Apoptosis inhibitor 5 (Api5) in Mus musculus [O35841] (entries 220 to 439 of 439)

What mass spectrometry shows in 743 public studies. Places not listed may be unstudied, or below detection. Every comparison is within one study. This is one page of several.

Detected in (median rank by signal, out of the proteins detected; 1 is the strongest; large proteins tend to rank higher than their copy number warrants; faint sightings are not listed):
• late 1-cell embryo — #1300 of 5200 (2 studies, 1200 to 1400)
• hippocampal neurons — #1500 of 7300 (2 studies, 1400 to 1700)
• cortical GFP-negative cells — #1100 of 3900 (2 studies, 670 to 1600)
• cortex — #1300 of 5400 (2 studies, 650 to 2000)
• small intestine epithelium — #1200 of 4200 (2 studies)
• muscle-tendon junction — #1100 of 3400 (1 study)
• gonadal adipose tissue — #1500 of 6400 (1 study)
• Y1 cells — #1100 of 3400 (1 study)
• cecum — #1200 of 4200 (1 study)
• EpH4 cells — #790 of 1800 (1 study)
• prefrontal cortex — #1400 of 5600 (4 studies, 920 to 1700)
• cecal submucosal edema — #850 of 2100 (1 study)
• RIL-175 cells — #820 of 1900 (1 study)
• lung tumor-derived cells — #810 of 1800 (1 study)
• colon (Mus musculus with Citrobacter rodentium) — #1300 of 4700 (1 study)
• trachea — #690 of 1300 (1 study)
• MII oocytes — #1400 of 5200 (2 studies)
• heart left ventricle — #1300 of 4200 (5 studies, 1000 to 1900)
• gonadal white adipocytes — #1700 of 7600 (1 study)
• TtT/GF cells — #870 of 2000 (1 study)
• olfactory bulb — #1200 of 3600 (3 studies, 1000 to 1300)
• skin — #1100 of 2700 (3 studies, 850 to 1300)
• middle cerebral artery — #680 of 1100 (1 study)
• frontal cortex — #1500 of 5400 (2 studies, 1300 to 1700)
• nucleus pulposus — #1400 of 4300 (1 study)
• bone marrow-derived dendritic cells — #1100 of 2900 (2 studies, 1000 to 1300)
• kidney (Mus musculus with Mouse kidney parvovirus) — #960 of 2100 (1 study)
• colon absorptive progenitor cells — #860 of 1600 (1 study)
• colon — #1200 of 3400 (11 studies, middle half 900 to 1300)
• kidney — #1500 of 5200 (23 studies, middle half 1100 to 1600)
• aorta — #1400 of 4400 (3 studies, 1400 to 1700)
• pericytes — #1500 of 5000 (1 study)
• C2C12 myotubes — #1300 of 3800 (3 studies, 900 to 1400)
• blood plasma — #1100 of 2400 (1 study)
• brain — #1600 of 5500 (36 studies, middle half 1200 to 2000)
• primary hepatocytes — #1500 of 4900 (2 studies, 1000 to 2000)
• subcutaneous white adipose tissue — #1700 of 6100 (3 studies, 1400 to 1900)
• hepatocytes — #1400 of 3900 (5 studies, 880 to 2500)
• 8-cell embryo — #1400 of 3900 (2 studies, 1100 to 1700)
• colon secretory progenitor cells — #750 of 1100 (1 study)
• tendon — #1200 of 3000 (2 studies, 940 to 1500)
• reprogrammed hepatocytes — #1400 of 3800 (1 study)
• intestinal crypts — #1400 of 3800 (2 studies, 460 to 2300)
• colon enterocytes — #880 of 1500 (1 study)
• liver — #1600 of 5000 (80 studies, middle half 1400 to 1800)
• cardiomyocytes — #1400 of 3900 (2 studies, 1100 to 1800)
• pancreas — #2000 of 7400 (2 studies)
• cerebral cortex — #1700 of 5000 (13 studies, middle half 1500 to 1900)
• nucleus accumbens — #1700 of 5400 (1 study)
• aortic arch — #1100 of 1900 (2 studies, 970 to 1100)
• left atrium — #1800 of 5300 (2 studies, 1600 to 1900)
• corpus callosum — #1700 of 5100 (2 studies, 1500 to 1900)
• blood myeloid cells — #1900 of 6000 (1 study)
• lymph node fibroblastic reticular cells — #1300 of 2800 (1 study)
• skeletal muscle — #1500 of 3700 (8 studies, middle half 1400 to 1900)
• gastrocnemius muscle — #1700 of 4300 (2 studies, 1000 to 2300)
• right atrium — #1900 of 5500 (2 studies, 1700 to 2100)
• thalamus — #2400 of 8800 (1 study)
• suprachiasmatic nucleus — #1000 of 1500 (1 study)
• diaphragm — #2000 of 6100 (1 study)
• epididymal white adipose tissue — #1900 of 5500 (4 studies, 1700 to 2500)
• ventral tegmental area — #1500 of 3200 (1 study)
• prostate — #1500 of 3100 (2 studies, 1300 to 1700)
• bone marrow-derived dendritic cells (Mus musculus with Murine coronavirus) — #1400 of 2600 (1 study)
• hippocampus — #1800 of 4500 (36 studies, middle half 1500 to 1900)
• striatum — #2000 of 5700 (7 studies, 1100 to 2500)
• muscle — #1600 of 3500 (2 studies, 1300 to 2000)
• circle of Willis — #1800 of 4000 (1 study)
• kidney abscess (Mus musculus with Staphylococcus aureus) — #1300 of 2100 (1 study)
• brown adipose tissue — #1900 of 4700 (8 studies, middle half 1600 to 2000)
• heart — #1900 of 4400 (24 studies, middle half 1400 to 2300)
• right ventricle — #2000 of 4900 (3 studies, 1700 to 2300)
• subcutaneous adipose tissue — #2400 of 6200 (2 studies, 2300 to 2400)
• soleus muscle — #2100 of 4900 (4 studies, 750 to 2500)
• brainstem — #2100 of 5000 (2 studies, 1500 to 2700)
• liver-recruited macrophages — #2100 of 4600 (1 study)
• saliva — #1600 of 2700 (1 study)
• hypothalamus — #2400 of 6300 (5 studies, 1000 to 3300)
• oocytes and preimplantation embryos — #1600 of 2600 (1 study)
• left ventricle — #2300 of 4900 (4 studies, 2100 to 2700)
• visceral adipose tissue — #2600 of 6400 (2 studies)
• 2-cell embryo — #1600 of 2200 (1 study)
• kidney tubules — #2600 of 6100 (2 studies, 2400 to 2800)
• 1-cell embryo — #1700 of 2500 (1 study)
• dentate gyrus — #2100 of 3800 (2 studies, 1200 to 3000)
• oocytes — #2200 of 3700 (3 studies, 490 to 2300)
• tibialis anterior muscle — #2100 of 3000 (1 study)
• mixed forebrain culture — #2300 of 3300 (1 study)
• spinal cord — #2400 of 3500 (3 studies, 1500 to 2800)
• cultured hippocampal neurons — #2900 of 4400 (1 study)

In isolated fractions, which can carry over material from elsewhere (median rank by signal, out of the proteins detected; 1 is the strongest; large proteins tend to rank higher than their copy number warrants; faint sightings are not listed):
• pachytene/diplotene/diakinesis spermatocytes, chromatin — #130 of 2000 (1 study)
• embryonic stem cells, nucleus — #230 of 4200 (3 studies, 220 to 300)
• embryonic stem cells, nuclear extract — #210 of 3200 (2 studies, 160 to 260)
• liver, nucleus — #200 of 2800 (1 study)
• embryonic stem cells, acid-extracted histones — #130 of 1200 (1 study)
• embryonic stem cells, chromatin — #240 of 3400 (6 studies, 180 to 1200)
• C2C12 cells, nucleus — #360 of 5800 (1 study)
• early differentiated embryonic stem cells, chromatin — #320 of 4200 (1 study)
• embryonic fibroblasts, chromatin gradient fraction 4 — #240 of 1900 (1 study)
• brain microvessels, microvascular fragments — #560 of 9100 (1 study)
• epiblast stem cells, chromatin — #370 of 4000 (1 study)
• retina outer nuclear layer, outer nuclear layer — #340 of 3200 (1 study)
• bone marrow, membranes — #570 of 8500 (1 study)
• retina, membranes — #340 of 2600 (2 studies, 290 to 390)
• stem cells, chromatin — #450 of 4300 (1 study)
• embryonic fibroblasts, chromatin gradient fraction 3 — #230 of 990 (1 study)
• embryonic fibroblasts, chromatin gradient fraction 2 — #320 of 1900 (1 study)
• liver, pericentric heterochromatin — #350 of 2100 (1 study)
• MC38 cells, culture medium — #320 of 1800 (1 study)
• J774 macrophages, light membranes — #430 of 3100 (1 study)
• pancreatic cancer cells, culture medium — #420 of 2800 (1 study)
• forebrain excitatory neurons, nucleus — #380 of 2100 (1 study)
• iKras PDAC cells, RNA-bound proteins (OOPS interface) — #450 of 2600 (1 study)
• embryonic stem cells, cytosol — #510 of 3300 (1 study)
• bone marrow, cytoplasm — #770 of 7300 (1 study)
• brain, pericentric heterochromatin — #500 of 2800 (1 study)
• C2C12 cells, cytoplasm — #810 of 6900 (1 study)
• cortical cultures, culture medium — #490 of 2500 (1 study)
• pluripotent stem cells, chromatin — #730 of 5600 (1 study)
• brain, nucleus — #560 of 3100 (1 study)
• MH-S cells, extracellular vesicles — #690 of 4300 (1 study)
• bone marrow neutrophils, neutrophil extracellular traps (Mus musculus with SFTS virus) — #760 of 4200 (1 study)
• hepatic stellate cells, cytosol — #670 of 3100 (1 study)
• leptotene/zygotene spermatocytes, chromatin — #490 of 1700 (1 study)
• pancreas, soluble fraction — #770 of 4000 (1 study)
• cancer-associated fibroblasts, culture medium — #720 of 3400 (1 study)
• cortical cultures, culture medium (Mus musculus with Human alphaherpesvirus 1) — #630 of 2600 (1 study)
• gonadal white adipocytes, culture medium — #1100 of 6900 (1 study)
• mesothelial cells, membranes — #1000 of 6000 (1 study)
• bone marrow neutrophils, neutrophil extracellular traps — #950 of 4600 (1 study)
• heart left ventricle, soluble fraction — #1000 of 5500 (1 study)
• cortical neuron soma, soma — #1100 of 5800 (1 study)
• small intestinal epithelial cells, cytosol — #1100 of 4900 (1 study)
• iKras PDAC cells, OOPS organic phase — #820 of 2800 (1 study)
• liver, post-nuclear supernatant — #1000 of 3800 (1 study)
• liver, nuclear extract — #1300 of 6500 (1 study)
• brain, extracellular vesicles — #1100 of 3700 (1 study)
• small intestinal epithelial cells, membranes — #1400 of 6400 (1 study)
• lung, nuclear extract — #1500 of 7400 (1 study)
• heart, membranes — #1500 of 4900 (1 study)
• hippocampus, cytosol — #2200 of 7800 (1 study)
• cerebral cortex, cytosol — #2300 of 8200 (1 study)

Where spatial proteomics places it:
• nucleus, non-chromatin — E14TG2a cells
• nucleus — liver

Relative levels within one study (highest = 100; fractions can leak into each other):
• blastocyst 100, morula 20
• spleen 100, thymus 75, lung 2
• blastocyst 100, morula 46, 8-cell embryo 29, 4-cell embryo 25, down to MII oocytes 22
• liver nucleus 100, liver pericentric heterochromatin 39, brain nucleus 26, brain pericentric heterochromatin 26
• tendon 100, muscle-tendon junction 69, skeletal muscle 39
• microglia 100, BV-2 cells 35, cultured microglia 25
• spleen 100, bone marrow 98, small intestine 98, lung 88, down to skeletal muscle 16
• fractions of neural stem cells: nucleus 100, whole 34, cytosol 20
• cerebellum 100, olfactory bulb 71, hippocampus 58, septum 53, down to striatum 48
• fractions of 4T1 cells: large extracellular vesicles 100, 2800 g pellet 90, blebbisomes 51, small extracellular vesicles 33, down to motile vesicles 7

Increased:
• low-quality vs standard-quality feeder layer, medium at 6 h, in conditioned medium of lethally irradiated mouse 3T3-J2 fibroblast feeder cells: 2.1x (n=3)
• trametinib plus nintedanib (3 days) vs untreated, in secreted proteins in concentrated culture supernatant of mouse 9091 pancreatic cancer cells: 5.5x (n=3)
• trametinib plus nintedanib (7 days) vs untreated, in secreted proteins in concentrated culture supernatant of mouse 9091 pancreatic cancer cells: 5.1x (n=3)
• blastocyst vs full-grown oocyte, in blastocysts from C57BL/6J female x PWK/PhJ male mice, cultured in vitro from 8-cell embryos vs full-grown oocytes of C57BL/6J female mice: 64x (n=2)
• LPS (24 h) vs untreated, wild type, in bone marrow-derived macrophages from mice: 3.9x (n=3)
• LPS (48 h) vs untreated, wild type, in bone marrow-derived macrophages from mice: 3.6x (n=3)
• C. rodentium-attached vs non-attached cells, CRM12 infection at 6 dpi, in EpCAM+ colonic epithelial cells sorted from distal colon of C57BL/6 mice: 1.3x (n=3)
• 8 weeks high-fat diet vs 8 weeks regular chow, in epididymal visceral white adipose tissue of mice: 2.3x (n=5)
• 4 weeks high-fat diet then 4 weeks chow vs 8 weeks regular chow, in epididymal visceral white adipose tissue of mice: 2.3x (n=5)
• unilateral ureteral obstruction vs sham operation, in kidney of adult mice: 2x (n=5)
• Apc/Smad4 intestinal cancer cachexia vs wild-type littermates, males, in liver of C57BL/6N-background mice: 1.3x (n=2)
• 4F mini-oocytes (day 21) vs in vivo fully grown oocytes, in oocyte-like cells (mini-oocytes) induced in culture from mouse embryonic stem cells vs fully grown oocytes collected from ovaries of mice: 1.6x (n=3)
• monocytic MDSC vs TAM, in purified monocytic myeloid-derived suppressor cells differentiated ex vivo from bone marrow of C57BL/6 mice vs ex vivo differentiated bone marrow-derived myeloid cells of C57BL/6 mice cultured in B16F0-MCSF conditioned medium: 3.6x (n=3)
• morula vs 8-cell embryo, in mouse oocytes and preimplantation embryos: 1.5x (n=3)
• Pkp2 conditional knockout vs control, in right ventricle of mice: 1.3x (n=5)
• smooth muscle-specific LRP1 knockout vs wild type, in superior mesenteric artery of 14-week-old mice: 2.1x (n=4)

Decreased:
• anti-CD40 + IL-4 (40 h) vs naive, in B cells purified from lymph nodes of adult C57BL/6 mice: 1.6x (n=3)
• Compound 27 Elovl1 inhibitor (5 days) vs vehicle, in cytoplasmic fraction of bone marrow cells from INR leukemic mice co-cultured with bone marrow endothelial cells: 1.5x (n=3)
• CD3/CD28 stimulation for 48 h vs not stimulated, Foxk1 knockout, in CD8+ T cells from wild-type mice: 1.6x (n=4)
• CYLD-deficient vs wild-type, day 4 of reprogramming, in mouse embryonic fibroblasts and early iPSC colonies during reprogramming with Yamanaka factors: 1.7x (n=3)
• day 4 neutrophils vs day 0 progenitors, control cells, in neutrophils differentiated from mouse Hoxb8 cells for 4 days vs mouse Hoxb8 cell-derived progenitors, before differentiation: 2x (n=3)
• 4 weeks vs 1 week of age, in kidney of C57BL/6J mice: 1.6x (n=10)
• IL-4 and IL-33 vs untreated, in cultured primary mouse mast cells: 1.6x (n=4)
• IgE, IL-4 and IL-33 vs untreated, in cultured primary mouse mast cells: 1.6x (n=4)
• P0 vs E17, in neocortex lysate of CD-1 mice: 1.6x (n=3)
• postnatal day 5 vs day 2, in oocytes isolated from mouse ovaries: 1.6x (n=6)
• postnatal day 15 vs day 10, in oocytes isolated from mouse ovaries: 2.2x (n=6)
• beta-cell Vps41 knockout vs floxed control, in pancreatic islets of female mice: 1.5x (n=3)
• beta-cell Atg7 knockout vs littermate control, in islets of Langerhans from young adult mice: 1.3x (n=3)
• rd10 retinal degeneration vs wild type, in retinas of young adult C57BL/6J mice raised in the dark until P28 then in cyclic light: 1.7x (n=6)
• 14-week-old vs 4-week-old females, in sciatic nerve of C57BL/6J mice: 1.5x (n=3)
• activated (CD11a-positive) vs control (CD11a-negative) CD4+ T cells, in P2rx7 knockout mice, in flow-sorted splenic CD4+ T cells from Plasmodium chabaudi-infected mice at day 6 of infection: 1.6x (n=3)

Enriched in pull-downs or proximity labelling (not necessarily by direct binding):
• TurboID-expressing cells vs untransduced cells, both with biotin and PBS, in streptavidin pull-downs of biotinylated proteins from BV-2 mouse microglia expressing TurboID alone vs streptavidin pull-downs of biotinylated proteins from untransduced BV-2 mouse microglia: quantified only in TurboID PBS (n=3)
• 10 µM sterculic acid vs vehicle, no LPS, in streptavidin pull-downs of biotin-tetrazine clicked proteins from mouse DC2.4 dendritic cells: 2.7x (n=3)
• 10 µM sterculic acid vs vehicle, both after 100 ng/mL LPS for 24 h, in streptavidin pull-downs of biotin-tetrazine clicked proteins from mouse DC2.4 dendritic cells: 2.3x (n=3)
• EdU pulse vs DMSO control, harvested immediately, in streptavidin pull-downs of EdU-labelled DNA-bound proteins from murine polyomavirus-infected C57 mouse embryonic fibroblasts: 2.4x (n=5)
• anti-ARID1A pull-down vs IgG control pull-down, in immunoprecipitates from mouse embryonic stem cells: 7.1x (n=2)
• EU-labelled vs no-EU control, 0 h of NANOG degradation, in EU-RNA click-chemistry pull-downs from mouse embryonic stem cells: quantified only in EU 0 h (n=3)
• HRP-coated E. coli phagosome labeling vs unlabeled E. coli control, in phagosome lumen proximity-labeling pull-downs from immortalized mouse bone marrow-derived macrophages: quantified only in HRP E. coli (n=3)
• TRF2 ChIP vs IgG ChIP, in ChIP pull-downs of crosslinked chromatin from mouse liver: quantified only in TRF2 ChIP (n=4)
• UV-crosslinked vs non-crosslinked oligo-dT pull-down, normoxia, in oligo-dT pull-downs of mRNA-bound proteins from mouse mIMCD-3 cells: 3x (n=4)
• UV-crosslinked vs non-crosslinked oligo-dT pull-down, hypoxia, in oligo-dT pull-downs of mRNA-bound proteins from mouse mIMCD-3 cells: 3.7x (n=3)
• MCM2-TurboID pull-down vs control, in streptavidin pull-downs of biotinylated proteins from S-phase synchronized mouse NIH3T3 cells: 3.1x (n=2)
• POLE3-TurboID pull-down vs control, in streptavidin pull-downs of biotinylated proteins from S-phase synchronized mouse NIH3T3 cells: 7.3x (n=2)

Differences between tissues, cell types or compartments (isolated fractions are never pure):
• MoVes vs small EVs, in extracellular vesicles from mouse 4T1 breast cancer cells: 4.3x lower (n=3)
• MoVes vs large EVs, in extracellular vesicles from mouse 4T1 breast cancer cells: 17x lower (n=3)
• cerebellum vs hippocampus, males, in Mus musculus synaptic membranes: 1.9x higher (n=4)
• cerebellum vs frontal cortex, in Mus musculus: 2x higher (n=8)
• GFP-positive interneurons vs GFP-negative cells, both sham, in Mus musculus: 1.7x higher (n=6)
• dentate gyrus granule cells vs CA pyramidal cells, in Mus musculus: 2x higher (n=2)
• dorsal spinal cord vs dorsal root ganglia, in Mus musculus: 1.6x lower (n=6)
• kidney vs liver, ZT4, in Mus musculus nuclear extract: 2x lower (n=3)
• left atrium vs left ventricle, in heart tissue of mice: 1.8x higher (n=3)
• nucleus vs whole cell input, in mouse neural stem cells: 2.9x higher (n=4)
• nucleus vs cytosol, in mouse neural stem cells: 5x higher (n=4)
• sorted mast cells vs total peritoneal exudate cells, in Mus musculus: 1.5x lower (n=6)
• podocytes vs endothelial cells, in Mus musculus: 1.8x lower (n=5)
• outer nuclear layer vs photoreceptor segments, in control mice, in Mus musculus: 5.5x higher (n=6)
• TIS vs parental cell lysate, in Mus musculus T-cell blasts: 16x lower (n=3)
• exosomes vs parental cell lysate, in Mus musculus T-cell blasts: 7.8x lower (n=3)
• TIS vs parental cell lysate, in Mus musculus T-cell blasts: 7.9x lower (n=3)
• exosomes vs parental cell lysate, in Mus musculus T-cell blasts: 4.2x lower (n=3)
• tendon vs central muscle, in soleus muscle of mice, dissected into parts: 2.5x higher (n=4)
• thymus vs spleen, in Mus musculus: 1.5x lower (n=3)

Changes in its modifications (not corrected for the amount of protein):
• S464 phosphorylation (O35841): JAK2 V617F vs wild-type JAK2, both untreated, in mouse Ba/F3 pro-B cells expressing JAK2: 4.3x lower (n=4)
• S469 phosphorylation (O35841): 1-NM-PP1 vs DMSO pretreatment, both with 4OHT induction, in Erk1-knockout, Erk2-null mouse embryonic stem cells expressing analogue-sensitive Erk2 Q103A and inducible cRAF-ErT2: 1.8x lower (n=3)